# Homo sapiens CNKSR1 (Connector enhancer of kinase suppressor of ras 1)

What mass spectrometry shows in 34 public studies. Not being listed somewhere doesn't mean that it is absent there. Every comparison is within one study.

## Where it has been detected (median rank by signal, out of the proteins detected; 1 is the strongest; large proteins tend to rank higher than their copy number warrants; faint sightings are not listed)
- NCI-H292 cells  rank 1700 of 6000 (1 study)
- pancreatic cancer cell lines  rank 1700 of 3500 (1 study)
- cultured breast cell line  rank 2700 of 6900 (1 study)
- BT-20 cells  rank 2500 of 4000 (1 study)
- intestinal epithelial cell monolayers  rank 3300 of 5500 (1 study)
- skin organoid epidermis  rank 4000 of 7100 (1 study)
- SW1463 cells  rank 4500 of 8600 (1 study)
- HaCaT cells  rank 4400 of 8400 (1 study)
- HCT116 cells  rank 4100 of 7200 (3 studies, 3600 to 6800)
- patient-derived tumoroids  rank 4100 of 6600 (1 study)
- MCF7 cells  rank 4300 of 6600 (1 study)
- intestinal organoid monolayers (Homo sapiens with microbial community)  rank 4400 of 6300 (1 study)
- urothelial cells (Homo sapiens with BK polyomavirus)  rank 4800 of 7500 (1 study)
- KYSE-270 cells  rank 5000 of 8300 (1 study)
- HT-29 cells  rank 5400 of 9400 (2 studies, 5100 to 5700)
- urothelial cells  rank 4900 of 7500 (1 study)
- DLD-1 cells  rank 5000 of 7800 (2 studies, 3900 to 6200)
- mammary xenograft tumor (Homo sapiens with Mus musculus)  rank 5200 of 8300 (1 study)
- MDA-MB-468 cells  rank 6300 of 11000 (1 study)
- iPSC-derived cardiomyocytes  rank 7000 of 11000 (1 study)
- NCI-H660 cells  rank 6600 of 9500 (1 study)
- LS180 cells  rank 7200 of 11000 (1 study)

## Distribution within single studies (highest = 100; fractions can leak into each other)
- HCC70 cells 100, HCC1954 cells 76, MCF7 cells 71, HCC1937 cells 71, down to BT-549 cells 33
- HCC1937 cells 100, SUM185PE cells 81, MDA-MB-468 cells 74, MDA-MB-453 cells 63, down to BT-549 cells 23

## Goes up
- embryoid body differentiation vs undifferentiated stem cells, in embryoid bodies differentiated from human HS980 embryonic stem cells vs human HS980 embryonic stem cells: 1.4-fold (n=3)
- day 1 vs day 0 of neuronal differentiation, in H9 human embryonic stem cells differentiating into induced neurons by NGN2 induction: 1.7-fold (n=2)
- day 17 of differentiation vs day 0, in human induced pluripotent stem cells differentiated into keratinocytes in culture: 3.2-fold (n=5)
- long-term estrogen-deprived (LTED) cells in their own estrogen-free medium vs parental cells in normal medium, in human MCF7 breast cancer cells: 1.7-fold (n=3)
- long-term estrogen deprivation vs parental regular medium, in human MCF7 breast cancer cells: 1.6-fold (n=3)
- 1 nM R1881 for 28 h vs DMSO, in human VCaP prostate cancer cells after 2 days in hormone-deprived medium: 1.5-fold (n=3)

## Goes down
- embryoid body differentiation vs undifferentiated stem cells, in embryoid bodies differentiated from human H9 embryonic stem cells vs human H9 embryonic stem cells: 1.4-fold (n=3)
- day 4 vs day 0 of neuronal differentiation, in H9 human embryonic stem cells differentiating into induced neurons by NGN2 induction: 1.8-fold (n=2)
- day 6 vs day 0 of neuronal differentiation, in H9 human embryonic stem cells differentiating into induced neurons by NGN2 induction: 3.9-fold (n=2)
- day 8 vs day 0 of neuronal differentiation, in H9 human embryonic stem cells differentiating into induced neurons by NGN2 induction: 6.9-fold (n=2)
- day 10 vs day 0 of neuronal differentiation, in H9 human embryonic stem cells differentiating into induced neurons by NGN2 induction: 7.1-fold (n=2)
- day 12 vs day 0 of neuronal differentiation, in H9 human embryonic stem cells differentiating into induced neurons by NGN2 induction: 10-fold (n=2)
- passage 0 vs day 17 of differentiation, in human induced pluripotent stem cells differentiated into keratinocytes in culture: 1.5-fold (n=5)

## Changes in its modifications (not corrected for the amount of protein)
- S300 phosphorylation (Q969H4): MRTX1257 (24 h) vs DMSO, in human NCI-H358 lung cancer cells: 1.8-fold higher (n=4)
- S300 phosphorylation (Q969H4): 10% serum (10 min) vs untreated, in human HaCaT cells: 1.7-fold higher (n=4)
- S305 phosphorylation (Q969H4): 10% serum (10 min) vs untreated, in human DLD-1 cells: 6.8-fold lower (n=4)
- S305 phosphorylation (Q969H4): 10% serum (10 min) vs untreated, in human HaCaT cells: 11-fold lower (n=4)
- S307 phosphorylation (Q969H4): cisplatin for 24 h vs untreated, V5 control cells, in human OVCAR5 ovarian cancer cells: 1.8-fold higher (n=4)
- S314 phosphorylation (Q969H4): 10% serum (10 min) vs untreated, in human DLD-1 cells: 1.8-fold lower (n=4)
- S314 phosphorylation (Q969H4): hydrocortisone (2.75 µM, 48 h) vs vehicle, in human H1944 lung adenocarcinoma cells grown after hormone deprivation: 2.6-fold higher (n=3)
- S314 phosphorylation (Q969H4): MRTX1257 (24 h) vs DMSO, in human NCI-H358 lung cancer cells: 2.3-fold higher (n=4)
- S314 phosphorylation (Q969H4): 10% serum (10 min) vs untreated, in human HaCaT cells: 1.6-fold higher (n=4)
- S314 phosphorylation (Q969H4): lapatinib (24 h) vs DMSO, in human OE19 oesophageal adenocarcinoma cells: 2.3-fold higher (n=3)
- S314 phosphorylation (Q969H4): cisplatin for 24 h vs untreated, V5 control cells, in human OVCAR5 ovarian cancer cells: 1.8-fold higher (n=4)
- S314 phosphorylation (Q969H4): cisplatin for 24 h vs untreated, V5-CT45 cells, in human OVCAR5 ovarian cancer cells: 2-fold higher (n=4)
- S314 phosphorylation (Q969H4): 8 days vs 0 min of differentiation, in human pluripotent stem cells differentiating into cerebral organoids: 1.5-fold lower (n=4)
- S565 phosphorylation (Q969H4): 10% serum (10 min) vs untreated, in human HaCaT cells: 37-fold higher (n=4)
- T289 phosphorylation (Q969H4): MRTX1257 (24 h) vs DMSO, in human NCI-H358 lung cancer cells: 1.7-fold higher (n=4)
- T289 phosphorylation (Q969H4): cisplatin for 24 h vs untreated, V5-CT45 cells, in human OVCAR5 ovarian cancer cells: 2-fold higher (n=4)
- T293 phosphorylation (Q969H4): cisplatin for 24 h vs untreated, V5 control cells, in human OVCAR5 ovarian cancer cells: 2.2-fold higher (n=4)
- T293 phosphorylation (Q969H4): cisplatin for 24 h vs untreated, V5-CT45 cells, in human OVCAR5 ovarian cancer cells: 2.4-fold higher (n=4)
- T8 phosphorylation (Q969H4): 10% serum (10 min) vs untreated, in human DLD-1 cells: 16-fold lower (n=4)